== TOMM70 – Mitochondrial import receptor subunit TOM70, Homo sapiens [O94826] (entries 1 to 276 of 1105) ==

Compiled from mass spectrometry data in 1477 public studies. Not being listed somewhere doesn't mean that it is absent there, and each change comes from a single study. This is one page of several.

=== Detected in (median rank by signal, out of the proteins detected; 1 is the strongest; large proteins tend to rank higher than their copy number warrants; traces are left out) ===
proximal tubular epithelial cells | no. 120 of 6400 (1 study)
NUGC-4 cells | no. 89 of 2300 (1 study)
iPSC-derived cardioids | no. 130 of 4600 (1 study)
KM12L4a cells | no. 160 of 5600 (1 study)
RC-K8 cells | no. 190 of 7800 (1 study)
giant cell tumor of bone cells | no. 180 of 7000 (1 study)
premotor cortex | no. 140 of 3700 (1 study)
iPSC-derived neuronal cells | no. 210 of 7600 (1 study)
pericytes (Homo sapiens with Severe acute respiratory syndrome coronavirus 2) | no. 190 of 6500 (1 study)
KCNR cells | no. 230 of 8700 (1 study)
pericytes (Homo sapiens with Human immunodeficiency virus 1 with Severe acute respiratory syndrome coronavirus 2) | no. 220 of 6500 (1 study)
N/TERT-1 keratinocytes | no. 220 of 6900 (1 study)
U1 cells (Homo sapiens with Human immunodeficiency virus 1) | no. 230 of 6400 (1 study)
astrocytes (Homo sapiens with Human immunodeficiency virus 1 with Severe acute respiratory syndrome coronavirus 2) | no. 220 of 5600 (1 study)
D283 Med cells | no. 280 of 9600 (1 study)
Huh7 cells (Homo sapiens with Severe acute respiratory syndrome coronavirus 2) | no. 220 of 5900 (2 studies, 150 to 300)
OCI-Ly1 cells | no. 270 of 7900 (1 study)
KYSE-270 cells | no. 280 of 8300 (1 study)
iPSC-derived neural cells | no. 280 of 8300 (1 study)
KMS-34 cells | no. 210 of 4700 (1 study)
MAST109 cells | no. 290 of 8700 (1 study)
Huh7 cells (Homo sapiens with MERS coronavirus) | no. 260 of 6900 (1 study)
bladder cancer cell lines | no. 220 of 4900 (1 study)
HaCaT cells (Homo sapiens with Human alphaherpesvirus 1) | no. 250 of 5800 (1 study)
HLE-B3 cells | no. 230 of 4600 (1 study)
293T cells (Homo sapiens with Severe acute respiratory syndrome coronavirus 2) | no. 290 of 7600 (1 study)
MKN45 cells | no. 170 of 2400 (1 study)
naive pluripotent stem cells | no. 230 of 4300 (1 study)
osteosarcoma cells | no. 300 of 7100 (1 study)
MUTZ-3 cells | no. 230 of 4200 (1 study)
K029A cells | no. 290 of 6600 (1 study)
Mast97 cells | no. 340 of 8700 (1 study)
prefrontal cortex | no. 260 of 5000 (2 studies, 200 to 310)
renal proximal tubular epithelial cells | no. 320 of 7500 (1 study)
renal proximal tubular epithelial cells (Homo sapiens with BK polyomavirus) | no. 320 of 7500 (1 study)
mesangial cells | no. 310 of 6800 (1 study)
GSC456 glioblastoma stem cells | no. 310 of 7000 (1 study)
THP-1 macrophages (Homo sapiens with Vaccinia virus) | no. 320 of 7200 (1 study)
MCF7 and T47D cells | no. 330 of 7400 (1 study)
TT cells | no. 340 of 8100 (1 study)
valve interstitial cells | no. 340 of 7600 (1 study)
astrocytes (Homo sapiens with Severe acute respiratory syndrome coronavirus 2) | no. 290 of 5600 (1 study)
SF188 cells | no. 210 of 2800 (1 study)
SK-N-SH cells (Homo sapiens with Severe acute respiratory syndrome coronavirus 2) | no. 280 of 4600 (1 study)
KM12 cells | no. 310 of 5500 (2 studies, 180 to 440)
SU.86.86 cells | no. 370 of 7900 (1 study)
Ewing sarcoma xenograft tumors (Homo sapiens with Mus musculus) | no. 320 of 5600 (1 study)
SW1463 cells | no. 400 of 8600 (1 study)
urothelial cells | no. 380 of 7500 (1 study)
retinal pigment epithelium | no. 370 of 7100 (1 study)
Huh7 cells (Homo sapiens with SARS coronavirus) | no. 360 of 6500 (1 study)
urothelial cells (Homo sapiens with BK polyomavirus) | no. 390 of 7500 (1 study)
A549-hACE2 cells (Homo sapiens with Severe acute respiratory syndrome coronavirus 2) | no. 370 of 6700 (1 study)
pericytes | no. 370 of 6500 (1 study)
A549 cells (Homo sapiens with Simian adenovirus Y25 with Severe acute respiratory syndrome coronavirus 2) | no. 380 of 6400 (1 study)
low-grade serous ovarian carcinoma cell lines | no. 350 of 5500 (1 study)
MEL202 R625G-DEG cells | no. 420 of 7900 (1 study)
KBM-7 cells | no. 420 of 7500 (1 study)
A549-hACE2 cells | no. 390 of 6700 (1 study)
MDA-MB-435 cells | no. 220 of 2000 (1 study)
hippocampal graft (Homo sapiens with Mus musculus) | no. 420 of 7600 (1 study)
NCI-H929 cells | no. 450 of 8500 (1 study)
osteoblasts | no. 410 of 7100 (1 study)
gastric cancer cell lines | no. 430 of 7500 (1 study)
HK-2 cells (Homo sapiens with Severe acute respiratory syndrome coronavirus 2) | no. 330 of 4300 (1 study)
ovarian clear cell carcinoma cells | no. 390 of 6100 (1 study)
OMM2.3 cells | no. 280 of 3300 (1 study)
NALM-6 cells | no. 450 of 8100 (1 study)
JJN-3 cells | no. 460 of 8400 (1 study)
iPSC-derived retinal pigment epithelium | no. 440 of 7600 (1 study)
acute myeloid leukemia cells | no. 330 of 4300 (1 study)
cerebral cortex | no. 380 of 5500 (5 studies, 310 to 1200)
temporal cortex | no. 360 of 4800 (2 studies, 290 to 430)
LPS141 cells | no. 420 of 6600 (1 study)
293T cells | no. 390 of 5400 (2 studies, 260 to 510)
fibroblasts (Homo sapiens with Murine respirovirus) | no. 460 of 7300 (1 study)
HFFF-TERT fibroblasts (Homo sapiens with Human betaherpesvirus 5) | no. 450 of 7000 (2 studies, 270 to 620)
SEM cells | no. 490 of 8100 (1 study)
prostate cancer cells | no. 360 of 4500 (4 studies, 140 to 820)
GP2d cells | no. 430 of 6200 (1 study)
luminal progenitor cells | no. 420 of 5800 (1 study)
bile duct | no. 380 of 4600 (1 study)
cervical squamous cell carcinoma cells | no. 440 of 6300 (1 study)
neuroblastoma cells | no. 340 of 3800 (1 study)
92-1 cells | no. 300 of 2900 (1 study)
OV231 cells | no. 480 of 7200 (1 study)
MRC-5 cells (Homo sapiens with Simian adenovirus Y25 with Severe acute respiratory syndrome coronavirus 2) | no. 440 of 5900 (1 study)
kidney tubular epithelial cells | no. 560 of 9200 (1 study)
NCI-H660 cells | no. 560 of 9500 (1 study)
induced hepatocytes | no. 450 of 5900 (1 study)
oocytes | no. 260 of 1900 (1 study)
1321N1 cells | no. 610 of 11000 (1 study)
fibroblasts (Homo sapiens with human cytomegalovirus) | no. 480 of 6600 (1 study)
DAOY cells | no. 460 of 5900 (2 studies, 380 to 550)
WaGa cells (Homo sapiens with Merkel cell polyomavirus) | no. 390 of 4200 (1 study)
embryoid bodies | no. 530 of 7200 (1 study)
Expi293F cells | no. 360 of 3400 (1 study)
liver spheroids | no. 380 of 3700 (2 studies, 320 to 450)
RMG-1 cells | no. 320 of 2500 (1 study)
EBC-1 cells | no. 450 of 5000 (2 studies, 120 to 780)
RPMI-8226 cells | no. 450 of 4900 (3 studies, 190 to 1200)
AC16 cells (Homo sapiens with Severe acute respiratory syndrome coronavirus 2) | no. 420 of 4400 (1 study)
SK-N-BE(2) cells (Homo sapiens with Human alphaherpesvirus 3) | no. 480 of 5600 (1 study)
LNCaP AI cells | no. 530 of 6700 (1 study)
Caco-2 cells (Homo sapiens with Severe acute respiratory syndrome coronavirus 2) | no. 460 of 5100 (4 studies, 340 to 510)
SNU-C5 cells (Homo sapiens with Escherichia coli) | no. 620 of 9100 (1 study)
retina | no. 420 of 4100 (2 studies, 230 to 610)
A549 cells (Homo sapiens with Human adenovirus C serotype 5) | no. 500 of 5600 (1 study)
PeTa cells | no. 400 of 3700 (1 study)
bone marrow plasma cells | no. 470 of 4900 (2 studies, 230 to 700)
SNU-C5 cells | no. 600 of 8000 (1 study)
KG-1 cells | no. 520 of 6000 (1 study)
ERα-CALUX cells | no. 460 of 4700 (1 study)
TEX cells | no. 550 of 6800 (1 study)
breast cell lines | no. 330 of 2300 (1 study)
1BR3-hTERT cells | no. 580 of 7400 (1 study)
Panc 10.05 cells | no. 500 of 5500 (1 study)
RT-112 cells | no. 340 of 2600 (1 study)
CHME3 cells | no. 420 of 3800 (1 study)
COR-L24 cells | no. 630 of 8500 (1 study)
SW1990 cells | no. 580 of 7000 (1 study)
fibroblasts (Homo sapiens with Human betaherpesvirus 5) | no. 580 of 6900 (1 study)
skeletal muscle myotubes | no. 410 of 3400 (2 studies, 260 to 560)
pancreatic neuroendocrine neoplasm | no. 590 of 7000 (1 study)
differentiated neural progenitor cells | no. 540 of 5900 (1 study)
dentate gyrus | no. 490 of 4900 (1 study)
synovial membrane | no. 590 of 7000 (1 study)
hippocampus | no. 450 of 4100 (4 studies, 360 to 740)
HFE145 cells | no. 340 of 2400 (1 study)
BLM cells | no. 620 of 7700 (1 study)
myospheres | no. 350 of 2500 (1 study)
MDA-MB-231-LM2 cells | no. 530 of 5600 (1 study)
lymphoblastoid cells | no. 430 of 3600 (2 studies, 340 to 520)
SK-N-BE(2) cells | no. 580 of 6600 (2 studies, 450 to 710)
HCCLM3 cells | no. 550 of 5800 (1 study)
HBLAK cells | no. 350 of 2400 (1 study)
MD55A3 cells | no. 630 of 7700 (1 study)
LS180 cells | no. 760 of 11000 (1 study)
HFFF-TERT fibroblasts | no. 600 of 6900 (2 studies, 580 to 630)
HFFF-TERT fibroblasts (Homo sapiens with Vaccinia virus) | no. 610 of 6900 (2 studies, 600 to 620)
RH36 cells | no. 480 of 4300 (1 study)
tumor | no. 580 of 6200 (1 study)
PC-3 cells | no. 560 of 5800 (10 studies, middle half 400 to 700)
RKO cells | no. 540 of 5200 (9 studies, middle half 480 to 740)
HSMM-C3 cells | no. 480 of 4100 (1 study)
Patu-T cells | no. 390 of 2800 (1 study)
UPMM3 cells | no. 420 of 3200 (1 study)
UPMD2 cells | no. 420 of 3200 (1 study)
glioblastoma stem cells | no. 410 of 2900 (2 studies, 260 to 550)
bone marrow stromal stem cells | no. 460 of 3700 (1 study)
MM6 cells | no. 580 of 5900 (1 study)
embryonic stem cells | no. 640 of 7100 (6 studies, 340 to 1100)
Hep3B2.1-7 cells | no. 620 of 6600 (1 study)
PLB-985 cells | no. 590 of 5900 (1 study)
NCI-H23 cells | no. 570 of 5400 (2 studies, 240 to 900)
KM12SM cells | no. 630 of 6700 (1 study)
right atrium | no. 570 of 5200 (2 studies, 560 to 580)
midbrain organoids | no. 520 of 4400 (2 studies, 420 to 620)
craniopharyngioma | no. 480 of 3600 (1 study)
T47D cells | no. 520 of 4300 (8 studies, middle half 390 to 630)
SK-MEL-28 cells | no. 670 of 7000 (2 studies, 550 to 780)
induced neurons | no. 610 of 5900 (5 studies, 600 to 2000)
SIG-M5 cells | no. 610 of 5800 (1 study)
left atrium | no. 580 of 5300 (1 study)
MKL-1 cells (Homo sapiens with Merkel cell polyomavirus) | no. 510 of 3900 (1 study)
LNCaP cells | no. 570 of 5000 (8 studies, middle half 460 to 640)
Huh7 cells | no. 660 of 6500 (14 studies, middle half 430 to 820)
Mono-Mac-6 cells | no. 630 of 6000 (1 study)
MRC-5 cells | no. 560 of 4700 (2 studies, 430 to 690)
OE19 cells | no. 460 of 3200 (1 study)
Flp-In T-REx 293 cells | no. 750 of 8300 (1 study)
BT12 cells | no. 400 of 2400 (1 study)
1411H cells | no. 370 of 2100 (1 study)
RS4;11 cells | no. 630 of 5800 (1 study)
PSN1 cells | no. 780 of 8900 (1 study)
2-cell embryo | no. 650 of 6100 (1 study)
SH-SY5Y cells | no. 700 of 7100 (15 studies, middle half 430 to 920)
A431 cells | no. 660 of 6200 (4 studies, 440 to 1000)
SKM-1 cells | no. 650 of 6000 (1 study)
SK-N-BE(2)-C cells | no. 580 of 4700 (1 study)
ME-1 cells | no. 640 of 5800 (1 study)
HFFF2 cells (Homo sapiens with Human betaherpesvirus 5) | no. 700 of 6800 (1 study)
SK-MEL-147 cells | no. 760 of 8000 (1 study)
U937 cells | no. 620 of 5400 (6 studies, 220 to 710)
ovarian carcinoma | no. 570 of 4400 (1 study)
HEL92.1.7 cells | no. 650 of 5800 (1 study)
KM12C cells | no. 710 of 6800 (1 study)
HL-60 cells | no. 580 of 4600 (6 studies, 450 to 1000)
PEO1 cells | no. 680 of 6300 (1 study)
germinal vesicle oocytes | no. 670 of 6000 (1 study)
glioma stem cells | no. 730 of 7000 (3 studies, 540 to 1000)
SK-N-SH cells | no. 500 of 3300 (1 study)
stem cell-derived cerebral organoids | no. 650 of 5600 (1 study)
Merkel cell carcinoma xenograft tumor (Homo sapiens with Mus musculus) | no. 900 of 11000 (1 study)
Calu-3 cells | no. 750 of 7400 (2 studies, 230 to 1300)
NB1 cells | no. 800 of 8300 (2 studies, 410 to 1200)
bone marrow mesenchymal stem cells | no. 650 of 5500 (2 studies, 330 to 970)
EOL-1 cells | no. 670 of 5900 (1 study)
SNU-423 cells | no. 720 of 6600 (1 study)
peripheral blood AML blasts | no. 660 of 5500 (1 study)
mammary xenograft tumor (Homo sapiens with Mus musculus) | no. 800 of 8100 (1 study)
prostate tumor orthograft (Homo sapiens with Mus musculus) | no. 480 of 3000 (1 study)
HEK293T cells (Homo sapiens with Severe acute respiratory syndrome coronavirus 2) | no. 640 of 5200 (1 study)
SD-1 cells | no. 670 of 5700 (1 study)
HMC3 cells | no. 800 of 8100 (2 studies, 430 to 1200)
LS1034 cells | no. 790 of 7900 (1 study)
OVCAR-3 cells | no. 760 of 7300 (3 studies, 370 to 1100)
U2OS cells | no. 620 of 4800 (20 studies, middle half 490 to 880)
kidney tubulointerstitium | no. 740 of 6800 (1 study)
MOLT-4 cells | no. 680 of 5600 (2 studies, 650 to 700)
AMO-1 cells | no. 570 of 3900 (2 studies, 290 to 850)
SeAx cells | no. 540 of 3500 (1 study)
lung adenocarcinoma cells | no. 780 of 7100 (2 studies, 200 to 1400)
CD34+ bone marrow cells | no. 590 of 4100 (1 study)
metastatic pancreatic ductal adenocarcinoma tumor | no. 770 of 7000 (1 study)
A549 cells | no. 730 of 6200 (31 studies, middle half 530 to 1000)
cerebral organoids | no. 680 of 5400 (9 studies, middle half 500 to 1200)
hTERT RPE-1 cells | no. 780 of 7100 (3 studies, 680 to 2100)
ML-2 cells | no. 710 of 5800 (1 study)
organotypic epidermis | no. 760 of 6700 (1 study)
MDA-MB-468 cells | no. 700 of 5600 (5 studies, 450 to 1400)
A549 cells (Homo sapiens with Influenza A virus) | no. 780 of 7100 (4 studies, 310 to 970)
peripheral blood leukemia cells | no. 700 of 5600 (3 studies, 640 to 790)
cultured cancer cells | no. 850 of 8300 (1 study)
UT-7 cells | no. 720 of 5900 (1 study)
SK-BR-3 cells | no. 710 of 5600 (3 studies, 400 to 1400)
SUM159PT cells | no. 700 of 5600 (6 studies, 500 to 4100)
JeKo-1 cells | no. 700 of 5500 (1 study)
brain | no. 620 of 4300 (6 studies, 210 to 1600)
SK-N-SH cells (Homo sapiens with West Nile virus) | no. 540 of 3200 (1 study)
pancreatic stellate cells | no. 620 of 4200 (1 study)
Calu-3 cells (Homo sapiens with Severe acute respiratory syndrome coronavirus 2) | no. 820 of 7400 (4 studies, 310 to 1500)
WM239A cells | no. 810 of 7200 (1 study)
BT-20 cells | no. 740 of 6000 (2 studies, 400 to 1100)
22Rv1 cells | no. 680 of 5100 (9 studies, middle half 390 to 930)
VM-Cub-1 cells | no. 470 of 2400 (1 study)
HFFF2 cells | no. 780 of 6700 (1 study)
T-ALL cells | no. 660 of 4800 (2 studies, 350 to 970)
skin tumor | no. 780 of 6500 (1 study)
OSU-CLL cells | no. 280 of 840 (1 study)
OCI-AML5 cells | no. 740 of 5900 (1 study)
SK-N-SH cells (Homo sapiens with Japanese encephalitis virus) | no. 550 of 3200 (1 study)
SET-2 cells | no. 740 of 5900 (1 study)
QH cells | no. 580 of 3500 (1 study)
HEK293A cells | no. 640 of 4400 (1 study)
H4 neuroglioma cells | no. 570 of 3500 (1 study)
colon goblet cells | no. 800 of 6800 (1 study)
KG-1a cells | no. 760 of 6000 (1 study)
induced pluripotent stem cells | no. 820 of 7000 (20 studies, middle half 720 to 1200)
MEG-01 cells | no. 840 of 7300 (2 studies, 780 to 900)
enteroids | no. 780 of 6300 (1 study)
urothelial tumoroids | no. 610 of 3800 (1 study)
pluripotent stem cells | no. 740 of 5600 (1 study)
CA1 region of hippocampus | no. 720 of 5300 (1 study)
A-498 cells | no. 720 of 5300 (2 studies, 380 to 1100)
NCH82 cells | no. 500 of 2600 (1 study)
OMM2.5 cells | no. 580 of 3400 (1 study)
right ventricle myocardium | no. 510 of 2600 (1 study)
CD4+ CAR-T cells | no. 710 of 5100 (1 study)
iPSC-derived astrocytes (Homo sapiens with JC polyomavirus) | no. 870 of 7600 (1 study)
HPNE cells | no. 700 of 4900 (1 study)
pheochromocytoma cells | no. 610 of 3600 (1 study)
HCC1937 cells | no. 640 of 4100 (1 study)
HCT116 cells | no. 720 of 5100 (34 studies, middle half 490 to 900)
intestinal epithelial cell monolayers | no. 750 of 5500 (1 study)
interventricular septum | no. 750 of 5400 (1 study)
MNT-1 cells | no. 770 of 5800 (2 studies, 370 to 1200)
A431/CCKBR cells | no. 600 of 3500 (1 study)
fibroblasts | no. 770 of 5700 (6 studies, 460 to 1600)
temporal lobe | no. 620 of 3800 (1 study)
Huh1 cells | no. 780 of 5900 (2 studies, 750 to 810)
NCI-H1975 cells | no. 750 of 5500 (2 studies, 690 to 820)
A549-ACE2 cells (Homo sapiens with Severe acute respiratory syndrome coronavirus 2) | no. 770 of 5700 (3 studies, 230 to 960)
adipocytes | no. 620 of 3700 (2 studies, 320 to 920)
C-28/I2 cells | no. 630 of 3800 (1 study)
internal thoracic artery endothelial cells | no. 560 of 3000 (1 study)